**Germ-free versus conventionally reared whole Drosophila melanogaster: protein changes**

Fruit flies kept germ-free for many generations in sterile isolators were compared with flies reared conventionally with their normal gut microbes, using whole adult bodies. Gut bacteria shape fly nutrition, metabolism and immunity, and germ-free flies in this study have reduced fat stores, lower egg production and altered behaviour.

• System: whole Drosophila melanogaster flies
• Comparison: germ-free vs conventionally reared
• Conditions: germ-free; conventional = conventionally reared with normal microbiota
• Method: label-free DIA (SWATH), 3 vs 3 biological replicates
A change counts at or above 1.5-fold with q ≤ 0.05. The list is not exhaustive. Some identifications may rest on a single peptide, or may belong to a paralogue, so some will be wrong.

Of 1758 proteins tested, 22 were higher and 63 lower in “germ-free” than in “conventional”.

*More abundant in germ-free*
• GluProRS, Bifunctional glutamate/proline--tRNA ligase [P28668]: 7.5×, 3/3 agree, q=0.02
• Cpr67B, Cuticular protein 67B [Q9VSY0]: 6.8×, 3/3 agree, q=0.02
• ras, Inosine-5'-monophosphate dehydrogenase [Q07152]: 5.7×, 3/3 agree, q=0.01
• Dmel\CG5618, LP10922p [Q9VPH6]: 3.6×, 3/3 agree, q=0.007
• Obp56g, Odorant-binding protein 56g [A1ZBQ4]: 2.9×, 3/3 agree, q=0.0002
• Dmel\CG2915, Zinc carboxypeptidase A 1 [Q0E9F9]: 2.4×, 3/3 agree, q=0.01
• Col4a1, Collagen alpha-1(IV) chain [P08120]: 2.3×, 3/3 agree, q=0.04
• pont, RuvB-like helicase 1 [Q9VH07]: 2.2×, 3/3 agree, q=0.006
• PIG-S, Phosphatidylinositol glycan anchor biosynthesis class S [Q9VC10]: 2.2×, 3/3 agree, q=0.01
• Past1, AT21416p [Q8T8W3]: 2.1×, 3/3 agree, q=0.0008
• Gart, Trifunctional purine biosynthetic protein adenosine-3 [P00967]: 2×, 3/3 agree, q=0.002
• Hibadh, 3-hydroxyisobutyrate dehydrogenase, mitochondrial [Q9V8M5]: 1.8×, 3/3 agree, q=0.01
• dlg1, Disks large 1 tumor suppressor protein [P31007]: 1.8×, 3/3 agree, q=0.01
• bai, Transmembrane emp24 domain-containing protein bai [Q8SXY6]: 1.8×, 3/3 agree, q=0.01
• Pebp1, LP12095p [Q9VD01]: 1.8×, 3/3 agree, q=0.01
• ND-20, Oxidored_q6 domain-containing protein [Q9VXK7]: 1.7×, 3/3 agree, q=0.007
• Dmel\CG10514, CHK domain-containing protein [Q9VBT6]: 1.7×, 3/3 agree, q=0.02
• exu, Maternal protein exuperantia [P28750]: 1.7×, 3/3 agree, q=0.01
• yip7, Peptidase S1 domain-containing protein [Q9VRS4]: 1.6×, 3/3 agree, q=0.05
• Vha13, V-type proton ATPase subunit G [Q9XZH6]: 1.6×, 3/3 agree, q=0.05
• Dmel\CG10098, LD30995p [Q9VI64]: 1.6×, 3/3 agree, q=0.04
• RpL7, Large ribosomal subunit protein uL30 [P32100]: 1.6×, 3/3 agree, q=0.02

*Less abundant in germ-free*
• Mal-B2, Aamy domain-containing protein [A0A4P1SA55]: 35×, 3/3 agree, q=0.04
• SP191, Peptidase S1 domain-containing protein [Q8T429]: 7.2×, 3/3 agree, q=0.002
• Sec63, J domain-containing protein [Q9VS57]: 5.7×, 3/3 agree, q=0.007
• SP, Accessory gland-specific peptide 70A [P05623]: 5.1×, 3/3 agree, q=0.02
• P5cr-2, Pyrroline-5-carboxylate reductase [Q9VEJ3]: 4.1×, 3/3 agree, q=0.02
• Dmel\CG31205, Peptidase S1 domain-containing protein [Q8IN51]: 4×, 2/2 agree, q=0.04
• TotC, Protein Turandot C [Q8IN43]: 3.6×, 3/3 agree, q=0.008
• Pmi, Transmembrane protein 11 homolog, mitochondrial [Q8IQ56]: 3.5×, 3/3 agree, q=0.04
• Ank2, Ankyrin 2, isoform U [M9MRX4]: 3.2×, 3/3 agree, q=0.04
• Hrb27C, Heterogeneous nuclear ribonucleoprotein 27C [P48809]: 3.2×, 3/3 agree, q=0.04
• Act57B/Act88F, Actin-57B [P53501]: 3.1×, 3/3 agree, q=0.01
• Tsf1, Transferrin [Q9VWV6]: 3×, 3/3 agree, q=0.007
• Obp99b, General odorant-binding protein 99b [Q9VAI6]: 3×, 3/3 agree, q=0.03
• EbpII, Ejaculatory bulb-specific protein 2 [Q23982]: 2.9×, 3/3 agree, q=0.01
• ox, Cytochrome b-c1 complex subunit 9 [Q9XY35]: 2.9×, 3/3 agree, q=0.01
• Dmel\CG9399, Mitochondrial pyruvate carrier [Q9VHB1]: 2.8×, 3/3 agree, q=0.01
• Acp53C14b, ACP53C14B [Q6GUR9]: 2.8×, 3/3 agree, q=0.03
• SecS, O-phosphoseryl-tRNA(Sec) selenium transferase [Q9VNE3]: 2.7×, 3/3 agree, q=0.008
• COX7AL2, Cytochrome c oxidase subunit 7A-like 2, isoform A [Q6IHY5]: 2.6×, 3/3 agree, q=0.03
• His4, Histone H4 [P84040]: 2.6×, 3/3 agree, q=0.04
• BomBc3, Bomanin bicipital 3, isoform A [Q9VD48]: 2.6×, 3/3 agree, q=0.006
• Bbd, Uncharacterized protein, isoform A [A1ZBU8]: 2.5×, 3/3 agree, q=0.01
• Dup99B, Ductus ejaculatorius peptide 99B [P81160]: 2.4×, 3/3 agree, q=0.007
• Obp56e, GEO08224p1 [Q7K088]: 2.3×, 3/3 agree, q=0.04
• Dmel\CG2233, GH20802p [Q9W3L4]: 2.3×, 3/3 agree, q=0.04
• for, cGMP-dependent protein kinase, isozyme 2 forms cD4/T1/T3A/T3B [Q03043]: 2.2×, 3/3 agree, q=0.01
• ND-15, Complex I-15 kDa [Q7K1C0]: 2.1×, 3/3 agree, q=0.01
• CG17093, Abhydro_lipase domain-containing protein [Q9VKT1]: 2.1×, 3/3 agree, q=0.03
• Ak3, GTP:AMP phosphotransferase, mitochondrial [Q9VGU6]: 2×, 3/3 agree, q=0.04
• Amy-p, Alpha-amylase A [P08144]: 2×, 3/3 agree, q=0.01
• Pdh, Fat body protein 2 [Q9VV42]: 2×, 3/3 agree, q=0.03
• BEST:GH10831, C-type lectin domain-containing protein [Q6NMY2]: 2×, 3/3 agree, q=0.03
• bic, Transcription factor BTF3 [Q7KM15]: 2×, 3/3 agree, q=0.04
• Mst57Da, Accessory gland-specific peptide 57Da [Q9VBL6]: 1.9×, 3/3 agree, q=0.007
• Gnmt, Glycine N-methyltransferase [Q9VG42]: 1.9×, 3/3 agree, q=0.01
• UK114, RutC family protein UK114 [Q9V3W0]: 1.9×, 3/3 agree, q=0.01
• GstE1, GH14654p [Q7KK90]: 1.9×, 3/3 agree, q=0.02
• ND-ACP, Acyl carrier protein, mitochondrial [Q94519]: 1.9×, 3/3 agree, q=0.007
• Dmel\CG3609, Trans-1,2-dihydrobenzene-1,2-diol dehydrogenase [Q9VQB4]: 1.9×, 3/3 agree, q=0.007
• alpha-KGDHC, Dihydrolipoyllysine-residue succinyltransferase component of 2-oxoglutarate dehydrogenase complex, mitochondrial [Q9VGQ1]: 1.8×, 3/3 agree, q=0.01
• ND-39, Epimerase domain-containing protein [Q9VPE2]: 1.8×, 3/3 agree, q=0.02
• Had1, Beta hydroxy acid dehydrogenase 1, isoform A [Q9VXI1]: 1.8×, 3/3 agree, q=0.006
• Dmel\CG3999, Glycine cleavage system P protein [Q9VH09]: 1.8×, 3/3 agree, q=0.03
• regucalcin, SGL domain-containing protein [Q76NR6]: 1.8×, 3/3 agree, q=0.01
• mt:ND1, NADH-ubiquinone oxidoreductase chain 1 [P18929]: 1.8×, 3/3 agree, q=0.01
• Indy, Protein I'm not dead yet [Q9VVT2]: 1.8×, 3/3 agree, q=0.02
• Pcd, Pterin-4-alpha-carbinolamine dehydratase [O76454]: 1.8×, 3/3 agree, q=0.01
• Ggamma1, Guanine nucleotide-binding protein subunit gamma-1 [P38040]: 1.8×, 2/2 agree, q=0.02
• Galt, Probable galactose-1-phosphate uridylyltransferase [Q9VMA2]: 1.8×, 3/3 agree, q=0.02
• RpS3A, Small ribosomal subunit protein eS1 [P55830]: 1.8×, 3/3 agree, q=0.05
• eIF4H1, Eukaryotic translation initiation factor 4H [X2JC79]: 1.8×, 3/3 agree, q=0.02
• Irp-1A, Citrate hydro-lyase [Q9VCV4]: 1.7×, 3/3 agree, q=0.01
• Dmel\CG13220, GEO09659p1 [Q6NP72]: 1.7×, 3/3 agree, q=0.007
• Neb-cGP, Neb-cGP, isoform A [Q9W2U8]: 1.7×, 3/3 agree, q=0.01
• roh, Reduction of Rh1, isoform A [Q0E8X7]: 1.7×, 3/3 agree, q=0.04
• Acp53Ea, Accessory gland protein Acp53Ea [O46199]: 1.7×, 3/3 agree, q=0.006
• Got2, Aspartate aminotransferase [Q8IPY3]: 1.6×, 3/3 agree, q=0.007
• fln, Flightin [P35554]: 1.6×, 3/3 agree, q=0.003
• mt:CoII, Cytochrome c oxidase subunit 2 [P00408]: 1.6×, 3/3 agree, q=0.03
• zormin, Zormin, isoform J [M9PBJ1]: 1.6×, 3/3 agree, q=0.002
• Sodh-1, PKS_ER domain-containing protein [O97479]: 1.6×, 3/3 agree, q=0.04
• Sfp96F, Seminal fluid protein 96F [C4NAP6]: 1.6×, 3/3 agree, q=0.003
• BomBc2, Bomanin bicipital 2, isoform A [A1ZB61]: 1.5×, 3/3 agree, q=0.04

The maltase Mal-B2 and two serine proteases fall sharply without microbes, as do transferrin, the Bomanin BomBc3 and Turandot C, host-defence proteins induced by microbial signals. Seminal fluid and ejaculatory duct proteins (sex peptide, Dup99B, EbpII, Acp53C14b) are also lower, which in whole male flies could reflect differences in reproductive state as well as microbial status. Flies recolonized with a single bacterium look partway between germ-free and conventional flies in this comparison.